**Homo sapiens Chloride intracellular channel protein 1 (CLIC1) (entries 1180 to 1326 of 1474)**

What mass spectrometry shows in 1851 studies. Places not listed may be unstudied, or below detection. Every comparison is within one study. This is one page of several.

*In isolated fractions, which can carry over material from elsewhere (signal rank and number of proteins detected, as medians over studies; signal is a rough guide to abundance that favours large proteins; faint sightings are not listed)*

• BEAS-2B cells, nucleus; #510 of 3600 (1 study)
• WI-26 fibroblasts, culture medium; #380 of 2000 (1 study)
• DiFi cells, extracellular nanoparticles; #320 of 1300 (1 study)
• K562 cells, mitochondria insoluble fraction; #450 of 2700 (1 study)
• amniotic epithelial cells, culture medium; #260 of 890 (1 study)
• HCT116 cells, membranes; #490 of 3100 (2 studies, 280 to 700)
• NB-EBC1 cells, plasma membrane; #630 of 5000 (1 study)
• aorta, whole extract; #320 of 1200 (1 study)
• BJAB cells, cell surface; #280 of 940 (1 study)
• aorta, heparin cation exchange peak; #390 of 1900 (1 study)
• mesenchymal stromal cells, extracellular vesicles; #420 of 2200 (1 study)
• KBM-7 cells, chromatin; #520 of 3200 (1 study)
• pancreatic cancer cell lines, nucleus; #490 of 2800 (1 study)
• myeloma plasma cells, cell surface; #420 of 2000 (1 study)
• trophectoderm stem cells, nanovesicles; #430 of 2100 (1 study)
• retina, lysis buffer extract; #630 of 4400 (1 study)
• HCC4018 cells, culture medium; #370 of 1500 (1 study)
• iPSC-derived cardiac fibroblast matrix, decellularized extracellular matrix; #730 of 5700 (1 study)
• blood, depleted of abundant proteins; #320 of 1100 (1 study)
• myoblasts, membranes; #560 of 3000 (1 study)
• cerebral organoids, extracellular vesicles; #360 of 1300 (1 study)
• P493-6 cells, membranes; #540 of 2700 (1 study)
• spinal cord, synaptoneurosomes; #770 of 5500 (1 study)
• RL95-2 cells, extracellular vesicles; #390 of 1400 (1 study)
• A549 cells, late endosomes (Homo sapiens with Influenza A virus); #900 of 7200 (1 study)
• NBL-S cells, plasma membrane; #730 of 4800 (1 study)
• HEK293T cells, lysosomes; #550 of 2600 (1 study)
• HEK293T cells, extracellular vesicles; #500 of 2100 (3 studies, 440 to 530)
• bone marrow mesenchymal stromal cells, culture medium; #480 of 1900 (1 study)
• HEK293 cells, mitochondria; #910 of 6900 (3 studies, 390 to 1900)
• A549 cells, early endosomes (Homo sapiens with Influenza A virus); #940 of 7400 (1 study)
• Ewing sarcoma xenograft tumors, plasma membrane (Homo sapiens with Mus musculus); #480 of 1800 (1 study)
• MCF7 cells, membrane and organelle fraction; #480 of 1800 (1 study)
• T128 cells, cell surface; #600 of 2800 (1 study)
• plasma cells, cell surface; #690 of 3500 (1 study)
• SK-N-AS cells, plasma membrane; #780 of 4400 (1 study)
• HCT116 cells, mitochondria; #620 of 2700 (1 study)
• HEK293T cells, mitochondria; #640 of 2800 (1 study)
• lung, extracellular vesicles; #520 of 1800 (1 study)
• foreskin fibroblasts, nucleus; #830 of 4500 (1 study)
• Huh7 cells, cytoplasm; #940 of 5700 (1 study)
• NLF cells, plasma membrane; #820 of 4300 (1 study)
• SH-SY5Y cells, extracellular neuromelanin-like granules; #550 of 1900 (1 study)
• appendix, lysosome-enriched fraction; #590 of 2100 (1 study)
• glomerulus, cellular fraction; #620 of 2300 (1 study)
• HEK293T cells, FUS droplets; #640 of 2400 (1 study)
• HEK293F cells, microsomes; #780 of 3500 (1 study)
• HEK293T cells, microsomes; #1000 of 6400 (1 study)
• RPMI 8226 cells, cell surface; #670 of 2400 (1 study)
• iPSC-derived motor neurons, synaptosomes; #810 of 3300 (1 study)
• fetal cortex cerebroids, cellular CHAPS-soluble fraction; #740 of 2700 (1 study)
• NCCIT cells, membranes; #860 of 3400 (1 study)
• RPE1 cells, chromatin; #1000 of 4600 (1 study)
• white matter, extracellular vesicles; #910 of 3500 (1 study)
• HEK293 cells, nucleoplasm; #950 of 3700 (2 studies, 850 to 1000)
• glioblastoma cells, mitochondria-associated membranes; #1400 of 7500 (1 study)
• SHEP21N cells, membranes; #960 of 3200 (1 study)
• IMR-5 cells, plasma membrane; #1100 of 4500 (1 study)
• NGP cells, plasma membrane; #1400 of 5500 (1 study)
• neuroblastoma xenograft, plasma membrane; #1200 of 4300 (1 study)
• retina, RIPA buffer extract; #1300 of 4600 (1 study)
• SH-SY5Y cells, plasma membrane; #1300 of 4600 (1 study)
• SK-N-BE(2)-C cells, plasma membrane; #1400 of 4900 (1 study)

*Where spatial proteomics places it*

• cytosol; U2OS cells, Flp-In 293 cells, HFFF2 cells, HEK293 cells, SGBS adipocytes, SGBS preadipocytes, THP-1 cells, iNeurons, HaCaT cells, CFBE41o- cells, A549 cells
• cytoplasm; MRC-5 cells, fibroblasts, liver

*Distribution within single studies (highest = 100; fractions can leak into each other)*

• haematopoietic and lymphoid cancer cell lines 100, kidney cancer cell lines 92, stomach cancer cell lines 83, large intestine cancer cell lines 77, down to esophagus cancer cell lines 38
• MDA-MB-231 cells 100, MDA-MB-468 cells 73, HCC1937 cells 71, BT-549 cells 70, down to HCC2157 cells 45
• neural progenitor cells 100, induced pluripotent stem cells 34, cortical neurons 14
• liver sinusoidal endothelial cells 100, Kupffer cells 85, hepatic stellate cells 57, hepatocytes 5
• foreskin fibroblasts 100, induced pluripotent stem cells 49, embryoid bodies 47
• HT-29 cells 100, RKO cells 97, induced pluripotent stem cells 50
• foreskin fibroblasts 100, embryoid bodies 50, embryonic stem cells 48
• foreskin fibroblasts 100, embryonic stem cells 39, embryoid bodies 36
• BV-173 cells cell surface 100, RS4;11 cells cell surface 93, BEL-1 cells cell surface 86, SEM cells cell surface 82, down to REH cells cell surface 29
• MOLM-13 cells 100, THP-1 cells 86, SKM-1 cells 78, EOL-1 cells 77, down to Kasumi-1 cells 33
• SK-MEL-1 cells 100, SH-4 cells 80, G-361 cells 63, RPMI-7951 cells 59, down to A375 cells 33
• TALL-104 cells 100, KOPN-8 cells 69, COG-LL-355h cells 69, LC4-1 cells 63, down to REH cells 24
• MDA-MB-453 cells extracellular vesicles 100, MDA-MB-231 cells extracellular vesicles 84, MCF7 cells extracellular vesicles 20, ZR-75 cells extracellular vesicles 19
• TT cells 100, SU.86.86 cells 54, COR-L24 cells 24, KYSE-270 cells 24
• PL45 cells 100, AsPC-1 cells 93, MIA PaCa-2 cells 48, Hs 766T cells 48
• foreskin fibroblasts 100, embryonic stem cells 49, 2102Ep cells 48
• medial ganglionic eminence 100, lateral ganglionic eminence 69, dorsal subventricular zone 50, cerebellar cortex 41, down to subplate 14
• Caco-2 cells membranes 100, SK-BR-3 cells membranes 9, PNT2 cells membranes 5
• HUVEC 100, iPSC-derived endothelial cells 81, induced pluripotent stem cells 16
• fractions of trophectoderm stem cells: extracellular vesicles 100, whole 41, nanovesicles 2
• SK-N-AS cells 100, CAL-33 cells 93, Jurkat cells 45, HEK293T cells 26
• stromal vascular fraction 100, white adipose tissue 53, adipocytes 46
• U2OS cells 100, RPE1 cells 82, HCT116 cells 61, HEK293T cells 21
• SNU-387 cells 100, Hep3B cells 67, HLF cells 50, HLE cells 50, down to HuH-1 cells 16
• K562 cells 100, NCI-H2030 cells 56, SK-MEL-147 cells 47, NCI-H1975 cells 44, down to Jurkat cells 23
• U266 cells extracellular vesicles 100, MM.1S cells extracellular vesicles 47, H929 cells extracellular vesicles 21
• lung cancer cell lines culture medium 100, pancreatic cancer cell lines culture medium 75, cancer-associated fibroblasts culture medium 59, colorectal cancer cell lines culture medium 56
• SW1990 cells 100, AsPC-1 cells 55, PANC-1 cells 51, Panc 10.05 cells 46, down to MIA PaCa-2 cells 28
• RKO cells 100, K562 cells 91, HepG2 cells 55, GAMG cells 50, down to LNCaP cells 8
• SNU-387 cells 100, Hep3B cells 68, PH5CH-LTm cells 57, HLF cells 50, down to HuH-1 cells 16
• NCI-H23 cells culture medium 100, NCI-H1975 cells culture medium 68, NCI-H1437 cells culture medium 33
• JHOC-5 cells 100, SK-OV-3 cells 98, ES-2 cells 92, IGROV1 cells 79, down to NIH:OVCAR-3 cells 38
• fractions of neural stem cells: cytosol 100, whole 90, nucleus 24
• MDA-MB-231 cells 100, BT-549 cells 64, MCF10A cells 33
• fractions of HEK293T cells: whole 100, microsomes 65, REEP5-positive ER membrane vesicles 31
• fractions of aorta: anion exchange early peak 100, anion exchange late peak 61, whole extract 44
• fractions of aorta: anion exchange late peak 100, whole extract 100, heparin cation exchange peak 49

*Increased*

• PeS-9 (4 µM, 48 h) vs DMSO vehicle [human 22Rv1 prostate cancer cells]: 2.1× (n=3)
• activated platelet-rich plasma vs platelet-poor plasma [blood plasma fractions of elderly patients after depletion of abundant proteins]: 3.5× (n=32)
• c9+FTLD-TDP vs healthy control [brain tissue from human donors]: 1.8× (n=10)
• BT-549 triple-negative breast cancer cells vs non-tumorigenic MCF-10A cells [human BT-549 breast cancer cells vs human MCF-10A breast epithelial cells]: 1.9× (n=9)
• SARS-CoV-2 infection (24 h) vs mock [human Calu-3 cells]: 2.4× (n=3)
• subarachnoid hemorrhage vs control [cerebrospinal fluid from human patients]: 1.7× (n=4)
• microsatellite stable colorectal cancer vs healthy colon [newly synthesized secreted proteins in culture medium of patient-derived colon organoids]: 2.7× (n=3)
• colorectal adenocarcinoma vs matched benign colonic mucosa [colorectal adenocarcinoma tissue of colorectal cancer patients vs colonic mucosa of colorectal cancer patients]: 1.6× (n=15)
• P2 + P5 peptides vs untreated [secreted proteins in serum-free culture supernatant of primary human dermal fibroblasts]: quantified only in P2+P5 peptides (n=3)
• neoplastic parenchyma vs histologically healthy acinar parenchyma [microdissected parenchymal regions of pancreas from pancreatic ductal adenocarcinoma patients]: 3.3× (n=9)
• heat shock vs control [crude chromatin fraction of human HEK293 cells]: 3.9× (n=3)
• heat shock followed by recovery vs control [crude chromatin fraction of human HEK293 cells]: 3.3× (n=3)
• KRAS G13D vs wild-type KRAS expression [human HEK293 Flp-In T-REx cells with tetracycline-induced KRAS-APEX2 fusion]: 1.6× (n=3)
• COX6B1 knockout vs wild type [human HEK293 cells]: 1.7× (n=3)
• TSPAN2 overexpression vs CD63 overexpression [extracellular vesicles from human HEK-293T cells]: 1.8× (n=3)
• MG132 vs DMSO in cysteine-free medium [human HEK293T cells]: 1.5× (n=4)
• LYSET knockout vs wild type [lysosomes purified from human HEK293T cells]: 2.5× (n=3)
• PNPLA3-I148M vs wild-type PNPLA3, both treated with oleic acid for 16 h [human Hep3B hepatoma cells with endogenous PNPLA3 (HiBiT-tagged)]: 1.3× (n=8)
• HNF4A DNA-binding domain deletion vs wild type, at day 16 [immature hepatocytes (day 16 of differentiation) derived from human embryonic stem cells]: 1.7× (n=4)
• PSTK knockout vs wild type, both treated with BSO [human HT-1080 cells]: 1.7× (n=5)
• induced hepatocytes vs iPSCs, both control [induced hepatocytes differentiated from human iPSCs in culture vs human induced pluripotent stem cells]: 1.6× (n=5)
• 9 days of differentiation vs undifferentiated iPSCs [human iPSC-derived NGN2-induced glial-free excitatory neurons (igNeurons) differentiated from iPSCs]: 1.7× (n=3)
• iPSC-derived endothelial cells (day 21) vs undifferentiated iPSCs [human iPSC-derived endothelial cells vs human induced pluripotent stem cells]: 3.9× (n=3)
• day 17 of differentiation vs day 0 [human induced pluripotent stem cells differentiated into keratinocytes in culture]: 2× (n=5)
• apical-out suspension culture vs Matrigel culture, both in differentiation medium for 6 days [human jejunal enteroids derived from adult stem cells]: 1.6× (n=4)
• ATP6V1E1 knockdown vs non-targeting control [lysosomes isolated by Lyso-IP from human K562 CRISPRi cells (total lysosomal extract)]: 1.4× (n=3)
• lymphocyte-rich hepatocellular carcinoma vs adjacent normal tissue [formalin-fixed paraffin-embedded liver tissue from patients with hepatocellular carcinoma]: 2.2× (n=13)
• severe alcohol-related hepatitis vs healthy liver [RIPA-soluble protein fraction of human liver tissue]: 2.1× (n=11)
• CL1-5 cell line vs CL1-0 cell line [membrane proteins from human lung adenocarcinoma cell lines]: 4× (n=3)
• TGF-β1 (10 days) vs untreated [human MCF10A cells]: 1.4× (n=2)
• long-term estrogen-deprived (LTED) vs parental, both serum-starved and unstimulated [human MCF7 breast cancer cells]: 1.6× (n=3)
• tamoxifen-resistant (TAMR) vs parental, both serum-starved and unstimulated [human MCF7 breast cancer cells]: 1.5× (n=3)
• MDA-MB-231 triple-negative breast cancer cells vs non-tumorigenic MCF-10A cells [human MDA-MB-231 breast cancer cells vs human MCF-10A breast epithelial cells]: 3× (n=9)
• radioresistant vs parental (radiosensitive) [human MDA-MB-231 triple-negative breast cancer cells]: 1.8× (n=3)
• interferon gamma (M1 polarisation) vs M-CSF-only control [surface proteins of human monocyte-derived macrophages differentiated in culture from CD14+ blood monocytes]: 2.1× (n=2)
• neural progenitor cells vs pluripotent stem cells [neural progenitor cells differentiated from human induced pluripotent stem cells vs human induced pluripotent stem cells]: 2.7× (n=6)
• 3D neurosphere culture vs 2D monolayer culture [iPSC-derived neural stem cells from human donors]: 1.3× (n=5)
• CREB knockdown vs control [human neuroblastoma cells]: 2× (n=3)
• acinar cell carcinoma vs normal [formalin-fixed paraffin-embedded pancreas tissue from people]: 2.5× (n=9)
• pancreatoblastoma vs normal [formalin-fixed paraffin-embedded pancreas tissue from people]: 3.4× (n=9)
• pancreatic ductal adenocarcinoma vs normal [formalin-fixed paraffin-embedded pancreas tissue from people]: 4× (n=9)
• day 59 duct-like organoids vs day 13 pancreatic progenitors [pancreatic cells differentiated in vitro from human embryonic stem cell line HUES8]: 2.1× (n=3)
• ZNF217 knockout vs wild type [human RC-K8 lymphoma cell clones]: 1.3× (n=4)
• 12 h after enzymatic dissociation vs undissociated monolayer [human induced pluripotent stem cell-derived retinal pigment epithelium monolayers]: 1.4× (n=3)
• 48 h after enzymatic dissociation vs undissociated monolayer [human induced pluripotent stem cell-derived retinal pigment epithelium monolayers]: 1.9× (n=3)